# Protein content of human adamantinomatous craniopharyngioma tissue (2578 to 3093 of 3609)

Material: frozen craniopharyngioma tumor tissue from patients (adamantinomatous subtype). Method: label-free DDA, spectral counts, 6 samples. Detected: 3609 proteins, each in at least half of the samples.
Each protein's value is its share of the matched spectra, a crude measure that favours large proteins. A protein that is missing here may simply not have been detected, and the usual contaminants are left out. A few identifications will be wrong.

* PCOLCE [43 ppm, seen in 4 of 6]
* SH3BGRL3 [43 ppm, seen in 5 of 6]
* GPD1L [43 ppm, seen in 5 of 6]
* MRPL49 [43 ppm, seen in 4 of 6]
* CHDH [43 ppm, seen in 4 of 6]
* SDF4 [43 ppm, seen in 4 of 6]
* GNG7 [43 ppm, seen in 4 of 6]
* ENTPD3 [43 ppm, seen in 5 of 6]
* VSIG8 [43 ppm, seen in 4 of 6]
* TWF1 [43 ppm, seen in 5 of 6]
* STUB1 [43 ppm]
* ACOT13 [43 ppm]
* DYNLT3 [43 ppm]
* ACSL4 [43 ppm, seen in 5 of 6]
* DTX3L [43 ppm, seen in 4 of 6]
* SCYL1 [43 ppm, seen in 5 of 6]
* IRF6 [43 ppm, seen in 3 of 6]
* DYNLRB1 [42 ppm, seen in 5 of 6]
* GLUL [42 ppm, seen in 3 of 6]
* SIRPA [42 ppm, seen in 3 of 6]
* AQP1 [42 ppm, seen in 3 of 6]
* ECHDC1 [42 ppm, seen in 3 of 6]
* TOMM40 [42 ppm, seen in 5 of 6]
* TPT1 [42 ppm, seen in 5 of 6]
* L2HGDH [42 ppm, seen in 5 of 6]
* TMEM11 [42 ppm]
* CEACAM5 [42 ppm]
* ARL15 [42 ppm]
* RPF2 [42 ppm]
* PTGES3 [42 ppm, seen in 4 of 6]
* NELFB [42 ppm, seen in 5 of 6]
* PGM5 [42 ppm, seen in 4 of 6]
* ARMCX2 [42 ppm, seen in 4 of 6]
* HTATIP2 [42 ppm, seen in 5 of 6]
* ANP32B [42 ppm, seen in 5 of 6]
* WTAP [42 ppm, seen in 4 of 6]
* EIF6 [42 ppm, seen in 5 of 6]
* SNRPC [42 ppm, seen in 5 of 6]
* HDAC2 [42 ppm, seen in 5 of 6]
* LARP7 [42 ppm, seen in 5 of 6]
* NUDT16 [42 ppm, seen in 5 of 6]
* STX1B [42 ppm, seen in 3 of 6]
* CYB561 [42 ppm, seen in 4 of 6]
* RPL29 [42 ppm, seen in 4 of 6]
* RAB8B [42 ppm, seen in 5 of 6]
* COQ6 [42 ppm, seen in 5 of 6]
* CEBPZ [42 ppm, seen in 5 of 6]
* FKBP5 [42 ppm, seen in 3 of 6]
* ELP1 [42 ppm, seen in 3 of 6]
* EXOC8 [42 ppm]
* PITHD1 [42 ppm, seen in 5 of 6]
* SIDT2 [42 ppm, seen in 5 of 6]
* NDUFAF3 [42 ppm, seen in 5 of 6]
* ARHGEF12 [42 ppm, seen in 5 of 6]
* PFN2 [42 ppm, seen in 4 of 6]
* EXOC7 [42 ppm, seen in 4 of 6]
* PNPO [42 ppm, seen in 4 of 6]
* ISG15 [42 ppm, seen in 4 of 6]
* EIF1B [42 ppm, seen in 5 of 6]
* NCK1 [42 ppm, seen in 5 of 6]
* MRPL13 [42 ppm, seen in 5 of 6]
* DPF2 [42 ppm, seen in 4 of 6]
* PPP4R3A [42 ppm, seen in 4 of 6]
* EML2 [42 ppm, seen in 4 of 6]
* POGLUT1 [42 ppm, seen in 4 of 6]
* GABARAP [42 ppm, seen in 5 of 6]
* EXOSC6 [42 ppm, seen in 4 of 6]
* MRPL16 [42 ppm, seen in 4 of 6]
* CNOT9 [42 ppm, seen in 4 of 6]
* STX8 [42 ppm, seen in 4 of 6]
* RBM42 [42 ppm, seen in 4 of 6]
* PDGFD [42 ppm, seen in 4 of 6]
* HARS1 [42 ppm, seen in 4 of 6]
* SLC7A14 [42 ppm, seen in 3 of 6]
* MAN1B1 [42 ppm, seen in 3 of 6]
* ABHD6 [42 ppm, seen in 3 of 6]
* KIDINS220 [42 ppm, seen in 3 of 6]
* MPZL2 [41 ppm, seen in 4 of 6]
* PNPLA8 [41 ppm, seen in 4 of 6]
* ACOT11 [41 ppm, seen in 4 of 6]
* LZTFL1 [41 ppm, seen in 4 of 6]
* NUBPL [41 ppm, seen in 5 of 6]
* LAS1L [41 ppm, seen in 5 of 6]
* STX16 [41 ppm, seen in 4 of 6]
* AP1M2 [41 ppm, seen in 4 of 6]
* OS9 [41 ppm, seen in 4 of 6]
* RAB35 [41 ppm]
* APLP2 [41 ppm]
* CHMP6 [41 ppm, seen in 5 of 6]
* MT-CO1 [41 ppm]
* CTCF [41 ppm]
* TPPP3 [41 ppm, seen in 3 of 6]
* CPNE6 [41 ppm, seen in 3 of 6]
* GLCE [41 ppm, seen in 4 of 6]
* CYP51A1 [41 ppm, seen in 4 of 6]
* RABGAP1 [41 ppm, seen in 4 of 6]
* LUC7L3 [41 ppm, seen in 4 of 6]
* TIPRL [41 ppm, seen in 4 of 6]
* RBBP5 [41 ppm, seen in 4 of 6]
* ORM2 [41 ppm, seen in 5 of 6]
* NAT14 [41 ppm, seen in 5 of 6]
* DNMT1 [41 ppm, seen in 5 of 6]
* CALB1 [41 ppm, seen in 4 of 6]
* MEAK7 [41 ppm, seen in 4 of 6]
* MPG [41 ppm, seen in 4 of 6]
* SLC12A2 [41 ppm, seen in 4 of 6]
* VPS39 [41 ppm, seen in 4 of 6]
* TAOK3 [41 ppm, seen in 4 of 6]
* VPS26B [41 ppm, seen in 5 of 6]
* DNAJA1 [41 ppm, seen in 5 of 6]
* MX1 [41 ppm, seen in 3 of 6]
* SCO1 [40 ppm, seen in 4 of 6]
* ATP6V1G1 [40 ppm, seen in 4 of 6]
* TRMT10C [40 ppm, seen in 3 of 6]
* GMPS [40 ppm, seen in 3 of 6]
* ALDH16A1 [40 ppm, seen in 3 of 6]
* HDHD2 [40 ppm, seen in 4 of 6]
* TRAPPC1 [40 ppm, seen in 4 of 6]
* ACTR10 [40 ppm, seen in 4 of 6]
* FMR1 [40 ppm, seen in 4 of 6]
* DOCK2 [40 ppm, seen in 4 of 6]
* ALG9 [40 ppm, seen in 4 of 6]
* EPCAM [40 ppm, seen in 4 of 6]
* LSM6 [40 ppm, seen in 4 of 6]
* UBE2M [40 ppm, seen in 4 of 6]
* PVR [40 ppm, seen in 4 of 6]
* PITPNB [40 ppm, seen in 4 of 6]
* KDM1A [40 ppm, seen in 4 of 6]
* PPP6R2 [40 ppm, seen in 3 of 6]
* CAPRIN1 [40 ppm, seen in 3 of 6]
* NCOA5 [40 ppm, seen in 3 of 6]
* MAN1C1 [40 ppm, seen in 3 of 6]
* IGHV6-1 [40 ppm, seen in 4 of 6]
* ENPP4 [39 ppm, seen in 3 of 6]
* THBS4 [39 ppm, seen in 3 of 6]
* DDX24 [39 ppm, seen in 3 of 6]
* SULT1A1 [39 ppm, seen in 3 of 6]
* AP3B2 [39 ppm, seen in 3 of 6]
* AMDHD2 [38 ppm, seen in 3 of 6]
* SCRIB [37 ppm, seen in 3 of 6]
* ABCC4 [36 ppm, seen in 4 of 6]
* CNPY3 [36 ppm, seen in 4 of 6]
* LRRC8D [36 ppm, seen in 4 of 6]
* METAP2 [36 ppm, seen in 4 of 6]
* MRPS18B [36 ppm, seen in 4 of 6]
* RAB32 [36 ppm, seen in 4 of 6]
* NFIC [36 ppm, seen in 4 of 6]
* C1S [36 ppm, seen in 4 of 6]
* ARHGDIB [36 ppm, seen in 3 of 6]
* COLEC12 [36 ppm, seen in 3 of 6]
* DRG1 [36 ppm, seen in 4 of 6]
* LCLAT1 [36 ppm]
* BUD31 [36 ppm]
* EXOC6B [36 ppm]
* MPV17 [36 ppm]
* PDE12 [36 ppm]
* PIGK [36 ppm, seen in 5 of 6]
* LAMTOR5 [36 ppm]
* BDH1 [36 ppm]
* LCN2 [36 ppm]
* PSMF1 [36 ppm]
* FMOD [36 ppm, seen in 3 of 6]
* EMC7 [35 ppm, seen in 5 of 6]
* GNG10 [35 ppm, seen in 5 of 6]
* BCL2 [35 ppm, seen in 5 of 6]
* MAP2K1 [35 ppm]
* TAOK1 [35 ppm]
* LBR [35 ppm]
* MROH1 [35 ppm, seen in 5 of 6]
* RAB12 [35 ppm, seen in 5 of 6]
* RBM26 [35 ppm, seen in 4 of 6]
* WRNIP1 [35 ppm, seen in 4 of 6]
* BST2 [35 ppm, seen in 4 of 6]
* VANGL2 [35 ppm, seen in 4 of 6]
* TMEM167A [35 ppm, seen in 4 of 6]
* DPYSL5 [35 ppm, seen in 4 of 6]
* SRSF5 [35 ppm, seen in 4 of 6]
* PIGS [35 ppm, seen in 4 of 6]
* SMARCB1 [35 ppm, seen in 5 of 6]
* GYS1 [35 ppm]
* IGHV3-15 [35 ppm]
* EBNA1BP2 [35 ppm]
* CD2AP [35 ppm]
* MARCKSL1 [35 ppm, seen in 5 of 6]
* NGFR [35 ppm]
* PIP4K2A [35 ppm, seen in 5 of 6]
* IKBIP [35 ppm]
* PCYT1A [35 ppm]
* PBDC1 [35 ppm]
* MPZL1 [35 ppm]
* MRPS23 [35 ppm, seen in 5 of 6]
* LTBP2 [35 ppm, seen in 3 of 6]
* NUP85 [35 ppm, seen in 4 of 6]
* GOLM1 [35 ppm, seen in 4 of 6]
* LGALS9 [35 ppm, seen in 4 of 6]
* SLC30A1 [35 ppm, seen in 4 of 6]
* PACSIN3 [35 ppm, seen in 4 of 6]
* CD2BP2 [35 ppm, seen in 5 of 6]
* PAFAH1B2 [35 ppm, seen in 5 of 6]
* CLPP [35 ppm, seen in 5 of 6]
* IGKV3-7 [35 ppm, seen in 5 of 6]
* RETREG3 [35 ppm, seen in 5 of 6]
* MOSPD2 [35 ppm, seen in 4 of 6]
* CHCHD2 [35 ppm, seen in 5 of 6]
* B4GALT1 [35 ppm, seen in 5 of 6]
* EXOC5 [35 ppm]
* PIK3C2A [35 ppm, seen in 5 of 6]
* COMMD2 [35 ppm, seen in 5 of 6]
* B4GALT7 [35 ppm, seen in 5 of 6]
* TFCP2 [35 ppm]
* ABCF2 [35 ppm, seen in 5 of 6]
* BRCC3 [35 ppm]
* PEX5 [35 ppm, seen in 5 of 6]
* PYGM [35 ppm]
* CUTA [35 ppm, seen in 5 of 6]
* SEC61G [35 ppm, seen in 4 of 6]
* BCS1L [35 ppm, seen in 4 of 6]
* HNMT [35 ppm, seen in 4 of 6]
* ADGRG1 [35 ppm, seen in 4 of 6]
* MTAP [35 ppm, seen in 4 of 6]
* ZNF638 [35 ppm, seen in 3 of 6]
* ATP2C1 [35 ppm, seen in 3 of 6]
* TRRAP [35 ppm, seen in 3 of 6]
* PTN [35 ppm, seen in 3 of 6]
* FKBP15 [35 ppm, seen in 3 of 6]
* PLSCR1 [35 ppm, seen in 5 of 6]
* TRIM2 [35 ppm, seen in 3 of 6]
* DHX36 [35 ppm, seen in 3 of 6]
* NHERF2 [35 ppm, seen in 3 of 6]
* GMPPB [35 ppm, seen in 3 of 6]
* GTF2E1 [34 ppm, seen in 5 of 6]
* HTRA2 [34 ppm, seen in 5 of 6]
* RBM17 [34 ppm, seen in 3 of 6]
* CEPT1 [34 ppm, seen in 4 of 6]
* NDUFA3 [34 ppm, seen in 4 of 6]
* GFM2 [34 ppm, seen in 4 of 6]
* EFR3A [34 ppm, seen in 4 of 6]
* OXSM [34 ppm, seen in 5 of 6]
* VPS16 [34 ppm, seen in 5 of 6]
* AFF4 [34 ppm, seen in 5 of 6]
* ORC4 [34 ppm, seen in 5 of 6]
* ARHGAP5 [34 ppm, seen in 5 of 6]
* FAM120B [34 ppm, seen in 4 of 6]
* C1QA [34 ppm, seen in 4 of 6]
* LMO7 [34 ppm, seen in 3 of 6]
* EFNB1 [34 ppm, seen in 3 of 6]
* PGM2 [34 ppm, seen in 3 of 6]
* AVP [34 ppm, seen in 3 of 6]
* KPNA4 [34 ppm, seen in 4 of 6]
* SLC16A1 [34 ppm, seen in 4 of 6]
* FDPS [34 ppm, seen in 5 of 6]
* GMPR2 [34 ppm, seen in 5 of 6]
* NOP10 [34 ppm, seen in 5 of 6]
* CDC37 [34 ppm, seen in 5 of 6]
* LAMTOR4 [34 ppm, seen in 5 of 6]
* GASK1B [34 ppm, seen in 5 of 6]
* HVCN1 [34 ppm, seen in 5 of 6]
* MBOAT2 [34 ppm, seen in 5 of 6]
* RAB4A [34 ppm]
* CLCC1 [34 ppm, seen in 5 of 6]
* EPHA2 [34 ppm, seen in 5 of 6]
* SEPTIN6 [34 ppm, seen in 5 of 6]
* UBE2L3 [34 ppm]
* MAP3K14 [34 ppm, seen in 5 of 6]
* TBCA [34 ppm, seen in 5 of 6]
* MGST2 [34 ppm]
* RAB2B [34 ppm, seen in 3 of 6]
* SHH [34 ppm, seen in 3 of 6]
* CHLSN [34 ppm, seen in 3 of 6]
* GTF3C2 [34 ppm, seen in 3 of 6]
* ERC1 [34 ppm, seen in 3 of 6]
* NAA15 [34 ppm, seen in 4 of 6]
* WDR18 [34 ppm, seen in 4 of 6]
* GSPT1 [34 ppm, seen in 4 of 6]
* EIF2B4 [34 ppm, seen in 4 of 6]
* LSM2 [34 ppm, seen in 4 of 6]
* EDC4 [34 ppm, seen in 4 of 6]
* VPS53 [34 ppm, seen in 4 of 6]
* DCTN5 [34 ppm, seen in 4 of 6]
* WDR19 [34 ppm, seen in 3 of 6]
* POLR2C [34 ppm, seen in 4 of 6]
* DDX27 [34 ppm, seen in 4 of 6]
* PSMB7 [34 ppm, seen in 4 of 6]
* GHDC [34 ppm, seen in 4 of 6]
* PTGS1 [34 ppm, seen in 4 of 6]
* F3 [34 ppm, seen in 4 of 6]
* GOLPH3 [34 ppm, seen in 4 of 6]
* CAB39 [34 ppm, seen in 4 of 6]
* ANKRD13D [34 ppm, seen in 5 of 6]
* UPF2 [34 ppm, seen in 5 of 6]
* BAG2 [34 ppm, seen in 5 of 6]
* EIF4H [34 ppm, seen in 4 of 6]
* HSPA12B [34 ppm, seen in 4 of 6]
* GBP6 [34 ppm, seen in 3 of 6]
* ITPRIP [34 ppm, seen in 3 of 6]
* LRRC8E [34 ppm, seen in 3 of 6]
* ERBB2 [34 ppm, seen in 3 of 6]
* GJB2 [34 ppm, seen in 3 of 6]
* FBLN2 [34 ppm, seen in 3 of 6]
* GSTM4 [34 ppm, seen in 3 of 6]
* VTI1B [34 ppm, seen in 4 of 6]
* TMEM165 [34 ppm, seen in 4 of 6]
* GATAD2B [34 ppm, seen in 4 of 6]
* DNAJC19 [34 ppm, seen in 4 of 6]
* RPL26L1 [34 ppm, seen in 4 of 6]
* WDR11 [34 ppm, seen in 4 of 6]
* PCBP3 [34 ppm, seen in 4 of 6]
* DDX19A [34 ppm, seen in 4 of 6]
* ACOX3 [34 ppm, seen in 4 of 6]
* ARID1A [34 ppm, seen in 4 of 6]
* RFC3 [34 ppm, seen in 4 of 6]
* RIDA [34 ppm, seen in 5 of 6]
* ADRM1 [34 ppm, seen in 5 of 6]
* JAK1 [34 ppm, seen in 5 of 6]
* UROD [34 ppm, seen in 5 of 6]
* BRI3BP [34 ppm, seen in 5 of 6]
* LRRC10B [34 ppm, seen in 5 of 6]
* NMNAT3 [34 ppm, seen in 5 of 6]
* LRRC1 [34 ppm, seen in 5 of 6]
* PITPNA [34 ppm, seen in 5 of 6]
* CTSZ [34 ppm, seen in 5 of 6]
* SPINT1 [33 ppm, seen in 4 of 6]
* FIP1L1 [33 ppm, seen in 4 of 6]
* SLC1A5 [33 ppm, seen in 3 of 6]
* ANXA8L1 [33 ppm, seen in 3 of 6]
* DDX50 [33 ppm, seen in 4 of 6]
* STK26 [33 ppm, seen in 4 of 6]
* MRPL15 [33 ppm, seen in 4 of 6]
* PDAP1 [33 ppm, seen in 4 of 6]
* STEAP3 [33 ppm, seen in 4 of 6]
* PPP1R9B [33 ppm, seen in 4 of 6]
* DCAF7 [33 ppm, seen in 3 of 6]
* DEPTOR [33 ppm, seen in 3 of 6]
* RABAC1 [33 ppm, seen in 3 of 6]
* FMO3 [33 ppm, seen in 3 of 6]
* RAB39B [33 ppm, seen in 3 of 6]
* TBP [33 ppm, seen in 4 of 6]
* SLC25A46 [33 ppm, seen in 4 of 6]
* EIF2B5 [33 ppm, seen in 4 of 6]
* SDCBP [33 ppm, seen in 4 of 6]
* MRPL24 [33 ppm, seen in 4 of 6]
* SPAG9 [33 ppm, seen in 4 of 6]
* LANCL2 [33 ppm, seen in 5 of 6]
* OGA [33 ppm, seen in 5 of 6]
* CNN2 [33 ppm, seen in 5 of 6]
* COMMD10 [33 ppm, seen in 5 of 6]
* TRAPPC3 [33 ppm, seen in 5 of 6]
* SLC30A9 [33 ppm, seen in 3 of 6]
* MAPRE2 [33 ppm, seen in 3 of 6]
* AASDHPPT [33 ppm, seen in 4 of 6]
* EDF1 [33 ppm, seen in 4 of 6]
* YARS2 [33 ppm, seen in 4 of 6]
* ITM2B [33 ppm, seen in 4 of 6]
* OMA1 [33 ppm, seen in 4 of 6]
* MFN1 [33 ppm, seen in 4 of 6]
* CAMP [33 ppm, seen in 4 of 6]
* RBM8A [33 ppm, seen in 4 of 6]
* AMT [33 ppm, seen in 4 of 6]
* GSTZ1 [33 ppm, seen in 4 of 6]
* HLA-DPB1 [33 ppm, seen in 3 of 6]
* FHOD1 [33 ppm, seen in 5 of 6]
* ARHGEF2 [33 ppm, seen in 5 of 6]
* IFITM3 [33 ppm, seen in 5 of 6]
* COL5A3 [33 ppm, seen in 5 of 6]
* HARS2 [33 ppm, seen in 5 of 6]
* NFYC [33 ppm, seen in 5 of 6]
* ATL2 [33 ppm, seen in 5 of 6]
* DIPK2A [33 ppm, seen in 5 of 6]
* ABCA7 [33 ppm, seen in 5 of 6]
* LYRM7 [33 ppm, seen in 5 of 6]
* MRPS2 [33 ppm, seen in 5 of 6]
* CCDC127 [33 ppm, seen in 5 of 6]
* WDR81 [33 ppm, seen in 5 of 6]
* RETSAT [33 ppm, seen in 5 of 6]
* MRPL50 [33 ppm, seen in 5 of 6]
* APOC2 [33 ppm, seen in 5 of 6]
* SNX4 [33 ppm, seen in 5 of 6]
* USE1 [33 ppm, seen in 5 of 6]
* PTDSS1 [33 ppm, seen in 4 of 6]
* SRC [33 ppm, seen in 3 of 6]
* CPSF2 [33 ppm, seen in 3 of 6]
* FKBP8 [33 ppm, seen in 3 of 6]
* PPME1 [33 ppm, seen in 4 of 6]
* ACSL6 [33 ppm, seen in 4 of 6]
* RFC4 [33 ppm, seen in 4 of 6]
* ERGIC3 [33 ppm, seen in 4 of 6]
* SMAP2 [33 ppm, seen in 4 of 6]
* SCAMP4 [33 ppm, seen in 4 of 6]
* DNM3 [33 ppm, seen in 4 of 6]
* MGAT1 [32 ppm, seen in 4 of 6]
* NEGR1 [32 ppm, seen in 4 of 6]
* SRGAP2 [32 ppm, seen in 4 of 6]
* AKR1C1 [32 ppm, seen in 4 of 6]
* GTF2B [32 ppm, seen in 4 of 6]
* ZNF428 [32 ppm, seen in 4 of 6]
* NAE1 [32 ppm, seen in 4 of 6]
* DYNLT1 [32 ppm, seen in 4 of 6]
* SERPINB9 [32 ppm, seen in 4 of 6]
* POFUT1 [32 ppm, seen in 4 of 6]
* DPYSL4 [32 ppm, seen in 3 of 6]
* RPS4Y1 [32 ppm, seen in 3 of 6]
* RABL6 [32 ppm, seen in 4 of 6]
* PLEKHA6 [32 ppm, seen in 4 of 6]
* PARS2 [32 ppm, seen in 4 of 6]
* PCNP [32 ppm, seen in 3 of 6]
* STK39 [32 ppm, seen in 3 of 6]
* ZC3H14 [32 ppm, seen in 3 of 6]
* RNASET2 [32 ppm, seen in 3 of 6]
* DMAC2L [32 ppm, seen in 3 of 6]
* EXOC1 [32 ppm, seen in 3 of 6]
* SERPINA4 [32 ppm, seen in 3 of 6]
* CORO2B [32 ppm, seen in 3 of 6]
* PTPRJ [32 ppm, seen in 3 of 6]
* IFT140 [32 ppm, seen in 3 of 6]
* CD38 [32 ppm, seen in 4 of 6]
* DPY19L3 [32 ppm, seen in 4 of 6]
* PRKACB [32 ppm, seen in 4 of 6]
* TOR1AIP2 [32 ppm, seen in 4 of 6]
* TPM1 [32 ppm, seen in 4 of 6]
* MMAB [32 ppm, seen in 3 of 6]
* AMPH [32 ppm, seen in 3 of 6]
* SLC12A7 [32 ppm, seen in 3 of 6]
* NCOR1 [32 ppm, seen in 3 of 6]
* TNKS1BP1 [32 ppm, seen in 3 of 6]
* HSPA4L [31 ppm, seen in 3 of 6]
* STXBP5 [31 ppm, seen in 3 of 6]
* FAM91A1 [28 ppm, seen in 3 of 6]
* DUSP23 [28 ppm, seen in 3 of 6]
* STAT6 [27 ppm, seen in 3 of 6]
* MMP14 [27 ppm, seen in 3 of 6]
* VAV2 [27 ppm, seen in 3 of 6]
* GULP1 [27 ppm, seen in 4 of 6]
* LIPA [27 ppm, seen in 4 of 6]
* DGKA [27 ppm, seen in 4 of 6]
* PACS1 [27 ppm, seen in 4 of 6]
* PTPRA [27 ppm, seen in 4 of 6]
* COX15 [27 ppm, seen in 4 of 6]
* SRBD1 [27 ppm, seen in 3 of 6]
* TLE5 [27 ppm, seen in 3 of 6]
* PCNA [27 ppm, seen in 3 of 6]
* OSGEP [27 ppm, seen in 4 of 6]
* IGLV3-19 [27 ppm, seen in 4 of 6]
* NIP7 [27 ppm, seen in 4 of 6]
* PSPH [27 ppm, seen in 4 of 6]
* TTC7B [27 ppm, seen in 4 of 6]
* DERL2 [27 ppm, seen in 4 of 6]
* CYRIB [27 ppm, seen in 4 of 6]
* MTMR1 [27 ppm, seen in 4 of 6]
* NOC3L [27 ppm, seen in 4 of 6]
* OSBPL10 [27 ppm, seen in 4 of 6]
* KAT7 [27 ppm, seen in 4 of 6]
* VPS4B [27 ppm, seen in 4 of 6]
* MICU1 [27 ppm, seen in 4 of 6]
* PLBD2 [27 ppm, seen in 4 of 6]
* ARHGEF37 [27 ppm, seen in 4 of 6]
* PLPBP [27 ppm, seen in 4 of 6]
* EARS2 [27 ppm, seen in 4 of 6]
* MAN2B1 [27 ppm, seen in 4 of 6]
* BLMH [26 ppm, seen in 3 of 6]
* MRPL14 [26 ppm, seen in 3 of 6]
* RBM10 [26 ppm, seen in 3 of 6]
* NRBP1 [26 ppm, seen in 3 of 6]
* MAP7 [26 ppm, seen in 3 of 6]
* UTP20 [26 ppm, seen in 3 of 6]
* MATN2 [26 ppm, seen in 4 of 6]
* BCAT1 [26 ppm, seen in 4 of 6]
* ATG9A [26 ppm, seen in 4 of 6]
* PPIF [26 ppm, seen in 4 of 6]
* MRPL23 [26 ppm, seen in 4 of 6]
* SIAE [26 ppm, seen in 4 of 6]
* HLA-DMB [26 ppm, seen in 4 of 6]
* CLDN3 [26 ppm, seen in 4 of 6]
* COBLL1 [26 ppm, seen in 4 of 6]
* MRPL21 [26 ppm, seen in 4 of 6]
* SDF2L1 [26 ppm, seen in 4 of 6]
* GRWD1 [26 ppm, seen in 4 of 6]
* THBS2 [26 ppm, seen in 3 of 6]
* OPTN [26 ppm, seen in 3 of 6]
* ITGA5 [26 ppm, seen in 3 of 6]
* GCLC [26 ppm, seen in 3 of 6]
* EFL1 [26 ppm, seen in 3 of 6]
* DAGLB [26 ppm, seen in 3 of 6]
* MRPL20 [26 ppm, seen in 4 of 6]
* SPR [26 ppm, seen in 4 of 6]
* TUBG2 [26 ppm, seen in 4 of 6]
* SNX18 [26 ppm, seen in 4 of 6]
* HDAC6 [26 ppm, seen in 4 of 6]
* MRPL22 [26 ppm, seen in 4 of 6]
* GLRX3 [26 ppm, seen in 4 of 6]
* PRG4 [26 ppm, seen in 4 of 6]
* ARHGAP23 [26 ppm, seen in 4 of 6]
* VAMP7 [26 ppm, seen in 4 of 6]
* SLC29A3 [26 ppm, seen in 4 of 6]
* GGCX [26 ppm, seen in 4 of 6]
* MRPL28 [26 ppm, seen in 3 of 6]
* CTDSPL2 [26 ppm, seen in 3 of 6]
* ALG10 [26 ppm, seen in 3 of 6]
* LRRC15 [26 ppm, seen in 3 of 6]
* DNAAF5 [26 ppm, seen in 3 of 6]
* HMGB3 [26 ppm, seen in 3 of 6]
* EXOSC9 [26 ppm, seen in 4 of 6]
* BROX [26 ppm, seen in 4 of 6]
* TXNIP [26 ppm, seen in 4 of 6]
* OAS2 [26 ppm, seen in 4 of 6]
* SYTL1 [26 ppm, seen in 4 of 6]
* ISYNA1 [26 ppm, seen in 4 of 6]
* PYM1 [26 ppm, seen in 4 of 6]
* IPO4 [26 ppm, seen in 4 of 6]
* TJP2 [26 ppm, seen in 4 of 6]
* AIP [26 ppm, seen in 4 of 6]
* CSK [26 ppm, seen in 4 of 6]
* TMEM209 [26 ppm, seen in 4 of 6]
* INTS5 [26 ppm, seen in 4 of 6]
* PPIH [26 ppm, seen in 4 of 6]
* RANBP1 [26 ppm, seen in 3 of 6]
* GOLGA7 [26 ppm, seen in 3 of 6]